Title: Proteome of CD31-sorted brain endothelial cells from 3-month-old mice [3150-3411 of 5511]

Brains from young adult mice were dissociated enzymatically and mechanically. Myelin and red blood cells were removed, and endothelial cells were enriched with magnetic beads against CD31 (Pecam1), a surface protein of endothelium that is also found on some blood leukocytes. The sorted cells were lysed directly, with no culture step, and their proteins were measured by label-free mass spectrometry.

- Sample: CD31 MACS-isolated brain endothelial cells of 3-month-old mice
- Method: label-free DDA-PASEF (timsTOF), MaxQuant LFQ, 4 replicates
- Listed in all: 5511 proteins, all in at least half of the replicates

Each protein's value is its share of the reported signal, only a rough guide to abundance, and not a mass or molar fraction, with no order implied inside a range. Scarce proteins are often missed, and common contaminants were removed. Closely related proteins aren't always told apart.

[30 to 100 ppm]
Abcb9 (ABC-type oligopeptide transporter ABCB9); Abcc9 (ATP-binding cassette sub-family C member 9); Abi2 (Abl interactor 2); Acy1 (Aminoacylase-1); Adck1 (AarF domain-containing protein kinase 1); Adss1 (Adenylosuccinate synthetase isozyme 1); Alox12 (Polyunsaturated fatty acid lipoxygenase ALOX12); Anapc5 (Anaphase-promoting complex subunit 5); Ank1 (Ankyrin-1); Ap3m1 (AP-3 complex subunit mu-1); Arfgef2 (Brefeldin A-inhibited guanine nucleotide-exchange protein 2).
Arhgap12 (Rho GTPase-activating protein 12); Arl2 (ADP-ribosylation factor-like protein 2); Atg5 (Autophagy protein 5); B3GNT2 (N-acetyllactosaminide beta-1,3-N-acetylglucosaminyltransferase 2); Bin1 (Myc box-dependent-interacting protein 1); Birc6 (Dual E2 ubiquitin-conjugating enzyme/E3 ubiquitin-protein ligase BIRC6); Brd4 (Bromodomain-containing protein 4); C1qc (Complement C1q subcomponent subunit C); C2cd2l (Phospholipid transfer protein C2CD2L); Cad (Multifunctional protein CAD); Camk1 (Calcium/calmodulin-dependent protein kinase type 1).
Ccdc134 (Coiled-coil domain-containing protein 134); Cetn3 (Centrin-3); Cfap20 (Cilia- and flagella-associated protein 20); Chmp1a (Charged multivesicular body protein 1a); Cirbp (Cold-inducible RNA-binding protein); Clcn7 (H(+)/Cl(-) exchange transporter 7); Clptm1l (Lipid scramblase CLPTM1L); Cmtr1 (Cap-specific mRNA (nucleoside-2'-O-)-methyltransferase 1); Coro2a (Coronin-2A); Cox20 (Cytochrome c oxidase assembly protein COX20, mitochondrial); Cpsf7 (Cleavage and polyadenylation specificity factor subunit 7).
Cracr2b (EF-hand calcium-binding domain-containing protein 4A); Crocc2 (Ciliary rootlet coiled-coil protein 2); Cryzl1 (Quinone oxidoreductase-like protein 1); Cstf1 (Cleavage stimulation factor subunit 1); Cyth3 (Cytohesin-3); Daam1 (Disheveled-associated activator of morphogenesis 1); Dab2ip (Disabled homolog 2-interacting protein); Dap3 (Small ribosomal subunit protein mS29); Ddx18 (ATP-dependent RNA helicase DDX18); Ddx39a (ATP-dependent RNA helicase DDX39A); Ddx47 (Probable ATP-dependent RNA helicase DDX47).
Dennd4c (DENN domain-containing protein 4C); Dhfr (Dihydrofolate reductase); Diaph1 (Protein diaphanous homolog 1); Dis3 (Exosome complex exonuclease RRP44); Dlgap4 (Disks large-associated protein 4); Dnmt1 (DNA (cytosine-5)-methyltransferase 1); Dtx3l (E3 ubiquitin-protein ligase DTX3L); Dusp23 (Dual specificity protein phosphatase 23); Dut (Deoxyuridine 5'-triphosphate nucleotidohydrolase); Echdc3 (Enoyl-CoA hydratase domain-containing protein 3, mitochondrial); Ecpas (Proteasome adapter and scaffold protein ECM29).
Efr3a (Protein EFR3 homolog A); Elovl7 (Very long chain fatty acid elongase 7); Eml3 (Echinoderm microtubule-associated protein-like 3); Exoc1 (Exocyst complex component 1); Exoc6 (Exocyst complex component 6); Extl2 (Exostosin-like 2); Fam3c (Protein FAM3C); Fcsk (L-fucose kinase); Fdx1 (Adrenodoxin, mitochondrial); Fermt3 (Fermitin family homolog 3); Fhod1 (FH1/FH2 domain-containing protein 1).
Fmr1 (Fragile X messenger ribonucleoprotein 1); Fn3k (Fructosamine-3-kinase); Fnta (Protein farnesyltransferase/geranylgeranyltransferase type-1 subunit alpha); Fscn1 (Fascin); Ftl1 (Ferritin light chain 1); Fxyd5 (FXYD domain-containing ion transport regulator 5); Gatad2a (Transcriptional repressor p66 alpha); Gatb (Glutamyl-tRNA(Gln) amidotransferase subunit B, mitochondrial); Gdap1 (Ganglioside-induced differentiation-associated protein 1); Ggact (Gamma-glutamylaminecyclotransferase); Gimap1 (GTPase IMAP family member 1).
Gjb6 (Gap junction beta-6 protein); Gle1 (mRNA export factor GLE1); Glipr2 (Golgi-associated plant pathogenesis-related protein 1); Gm2a (Ganglioside GM2 activator); Gmpr2 (GMP reductase 2); Gnai1 (Guanine nucleotide-binding protein G(i) subunit alpha-1); Golph3 (Golgi phosphoprotein 3); Golt1b (Vesicle transport protein GOT1B); Gphn (Gephyrin); Gpr107 (Protein GPR107); Gucy1a1 (Guanylate cyclase soluble subunit alpha-1).
Gucy1a2 (Guanylate cyclase soluble subunit alpha-2); Gys1 (Glycogen [starch] synthase, muscle); H1f10 (H1 histone family, member X); Hagh (Hydroxyacylglutathione hydrolase, mitochondrial); Hmgb3 (High mobility group protein B3); Hs1bp3 (HCLS1-binding protein 3); Igfbp7 (Insulin-like growth factor-binding protein 7); Inpp4b (Type II inositol 3,4-bisphosphate 4-phosphatase); Irag1 (Inositol 1,4,5-triphosphate receptor associated 1); Irgm2 (Immunity-related GTPase family M protein 2); Isy1 (Pre-mRNA-splicing factor ISY1 homolog).
Itsn1 (Intersectin-1); L2hgdh (L-2-hydroxyglutarate dehydrogenase, mitochondrial); Lancl1 (Glutathione S-transferase LANCL1); Lgalsl (Galectin-related protein); Lsp1 (Lymphocyte-specific protein 1); Ly6h (Lymphocyte antigen 6H); Lyz1 (Lysozyme C-1); Mad1l1 (Mitotic spindle assembly checkpoint protein MAD1); Map2k1 (Dual specificity mitogen-activated protein kinase kinase 1); Map7 (Ensconsin); Mapk9 (Mitogen-activated protein kinase 9).
Mark2 (Serine/threonine-protein kinase MARK2); Mbd2 (Methyl-CpG-binding domain protein 2); Meaf6 (Chromatin modification-related protein MEAF6); Mettl26 (Methyltransferase-like 26); Mical1 ([F-actin]-monooxygenase MICAL1); Micu2 (Calcium uptake protein 2, mitochondrial); Mlycd (Malonyl-CoA decarboxylase, mitochondrial); Mmp9 (Matrix metalloproteinase-9); Morf4l1 (Mortality factor 4-like protein 1); Mrpl41 (Large ribosomal subunit protein mL41); Mrpl44 (Large ribosomal subunit protein mL44).
Mrps15 (Small ribosomal subunit protein uS15m); Mrps18c (Small ribosomal subunit protein bS18m); Mrps21 (Small ribosomal subunit protein bS21m); Mrps27 (Small ribosomal subunit protein mS27); Mrps30 (Large ribosomal subunit protein mL65); Msi1 (RNA-binding protein Musashi homolog 1); Mta1 (Metastasis-associated protein MTA1); Mtmr6 (Phosphatidylinositol-3,5-bisphosphate 3-phosphatase MTMR6); Naalad2 (N-acetylated-alpha-linked acidic dipeptidase 2); Nasp (Nuclear autoantigenic sperm protein); Ncald (Neurocalcin-delta).
Ncdn (Neurochondrin); Nedd1 (Protein NEDD1); Nelfb (Negative elongation factor B); Nelfcd (Negative elongation factor D); Nemp1 (Nuclear envelope integral membrane protein 1); Nhlrc2 (NHL repeat-containing protein 2); Nln (Neurolysin, mitochondrial); Nolc1 (Nucleolar and coiled-body phosphoprotein 1); Nosip (Nitric oxide synthase-interacting protein); Nrbp1 (Nuclear receptor-binding protein); Nrf1 (Nuclear respiratory factor 1).
Nsmce1 (Non-structural maintenance of chromosomes element 1 homolog); Nt5c3a (Cytosolic 5'-nucleotidase 3A); Nt5c3b (7-methylguanosine phosphate-specific 5'-nucleotidase); Nxn (Nucleoredoxin); Odf2 (Outer dense fiber protein 2); Pcna (Proliferating cell nuclear antigen); Pdcl3 (Phosducin-like protein 3); Pepd (Xaa-Pro dipeptidase); Pex11b (Peroxisomal membrane protein 11B); Pigk (GPI-anchor transamidase); Pik3c3 (Phosphatidylinositol 3-kinase catalytic subunit type 3).
Pik3ca (Phosphatidylinositol 4,5-bisphosphate 3-kinase catalytic subunit alpha isoform); Pik3r1 (Phosphatidylinositol 3-kinase regulatory subunit alpha); Pla2g15 (Lysosomal phospholipase A and acyltransferase); Plekhf2 (Pleckstrin homology domain-containing family F member 2); Pm20d1 (N-fatty-acyl-amino acid synthase/hydrolase PM20D1); Pold2 (DNA polymerase delta subunit 2); Polr2d (DNA-directed RNA polymerase II subunit RPB4); Ppih (Peptidyl-prolyl cis-trans isomerase H); Ppp1r11 (E3 ubiquitin-protein ligase PPP1R11); Ppp2r5c (Serine/threonine-protein phosphatase 2A 56 kDa regulatory subunit gamma isoform); Ppp6r3 (Serine/threonine-protein phosphatase 6 regulatory subunit 3).
Prpsap1 (Phosphoribosyl pyrophosphate synthase-associated protein 1); Prpsap2 (Phosphoribosyl pyrophosphate synthase-associated protein 2); Psen1 (Presenilin-1); Psmb10 (Proteasome subunit beta type-10); Psph (Phosphoserine phosphatase); Ptgr1 (Prostaglandin reductase 1); Ptpmt1 (Phosphatidylglycerophosphatase and protein-tyrosine phosphatase 1); Ptpn6 (Tyrosine-protein phosphatase non-receptor type 6); Ptpra (Receptor-type tyrosine-protein phosphatase alpha); Ptprc (Receptor-type tyrosine-protein phosphatase C); Pycard (Apoptosis-associated speck-like protein containing a CARD).
Rabep1 (Rab GTPase-binding effector protein 1); Ranbp9 (Ran-binding protein 9); Rbms2 (RNA-binding motif, single-stranded-interacting protein 2); Rbmxl1 (RNA binding motif protein, X-linked-like-1); Rela (Transcription factor p65); Relch (RAB11-binding protein RELCH); Renbp (N-acylglucosamine 2-epimerase); Rnf7 (RING-box protein 2); Rp2 (Protein XRP2); Rps6ka4 (Ribosomal protein S6 kinase alpha-4); Rtn4ip1 (NAD(P)H oxidoreductase RTN4IP1, mitochondrial).
Rufy1 (RUN and FYVE domain-containing protein 1); Rusf1 (RUS family member 1); Sbspon (Somatomedin-B and thrombospondin type-1 domain-containing protein); Scarb1 (Scavenger receptor class B member 1); Scly (Selenocysteine lyase); Sco1 (Protein SCO1 homolog, mitochondrial); Sdhaf2 (Succinate dehydrogenase assembly factor 2, mitochondrial); Sec14l2 (SEC14-like protein 2); Septin6 (Septin-6); Setd3 (Actin-histidine N-methyltransferase); Setd7 (Histone-lysine N-methyltransferase SETD7).
Sh3kbp1 (SH3 domain-containing kinase-binding protein 1); Shc3 (SHC-transforming protein 3); She (SH2 domain-containing adapter protein E); Skt (Sickle tail protein); Slc12a7 (Solute carrier family 12 member 7); Slc25a15 (Mitochondrial ornithine transporter 1); Slc25a25 (Mitochondrial adenyl nucleotide antiporter SLC25A25); Slc30a9 (Proton-coupled zinc antiporter SLC30A9, mitochondrial); Slc52a3 (Solute carrier family 52, riboflavin transporter, member 3); Slc5a3 (Sodium/myo-inositol cotransporter); Slc9a1 (Sodium/hydrogen exchanger 1).
Smad4 (Mothers against decapentaplegic homolog 4); Smap2 (Stromal membrane-associated protein 2); Smpd1 (Sphingomyelin phosphodiesterase); Spin1 (Spindlin-1); Spns1 (Protein spinster homolog 1); Sqstm1 (Sequestosome-1); Stam2 (Signal transducing adapter molecule 2); Strip1 (Striatin-interacting protein 1); Sv2a (Synaptic vesicle glycoprotein 2A); Syn1 (Synapsin-1); Syn2 (Synapsin-2).
Synpo2 (Synaptopodin-2); Tacc1 (Transforming acidic coiled-coil-containing protein 1); Tbl2 (Transducin beta-like protein 2); Tbrg4 (FAST kinase domain-containing protein 4); Tcirg1 (V-type proton ATPase subunit a); Tgfbr2 (TGF-beta receptor type-2); Tgfbrap1 (Transforming growth factor-beta receptor-associated protein 1); Thnsl1 (Threonine synthase-like 1); Thnsl2 (Threonine synthase-like 2); Thyn1 (Thymocyte nuclear protein 1); Timm17b (Mitochondrial import inner membrane translocase subunit Tim17-B).
Timm22 (Mitochondrial import inner membrane translocase subunit Tim22); Tmed1 (Transmembrane emp24 domain-containing protein 1); Tmem14c (Transmembrane protein 14C); Tmem214 (Transmembrane protein 214); Tmem254 (Transmembrane protein 254); Tprg1l (Tumor protein p63-regulated gene 1-like protein); Tprkb (EKC/KEOPS complex subunit Tprkb); Trappc2 (Trafficking protein particle complex subunit 2); Trim65 (E3 ubiquitin-protein ligase TRIM65); Triobp (TRIO and F-actin-binding protein); Trip6 (Thyroid receptor-interacting protein 6).
Txnrd2 (Thioredoxin reductase 2, mitochondrial); Uba6 (Ubiquitin-like modifier-activating enzyme 6); Ubap2 (Ubiquitin-associated protein 2); Ube4a (Ubiquitin conjugation factor E4 A); Ubl4a (Ubiquitin-like protein 4A); Ubqln4 (Ubiquilin-4); Vma22 (Vacuolar ATPase assembly protein VMA22); Vps11 (Vacuolar protein sorting-associated protein 11 homolog); Vti1a (Vesicle transport through interaction with t-SNAREs homolog 1A); Wars2 (Tryptophan--tRNA ligase, mitochondrial); Washc1 (WASH complex subunit 1).
Wdr5 (WD repeat-containing protein 5); Wfs1 (Wolframin); Wtap (Pre-mRNA-splicing regulator WTAP); Xpnpep3 (Xaa-Pro aminopeptidase 3); Ylpm1 (YLP motif-containing protein 1); Zc3h7b (Zinc finger CCCH type containing 7B); Zmat2 (Zinc finger matrin-type protein 2); Zmynd8 (Zinc finger, MYND-type containing 8); Zranb2 (Zinc finger Ran-binding domain-containing protein 2).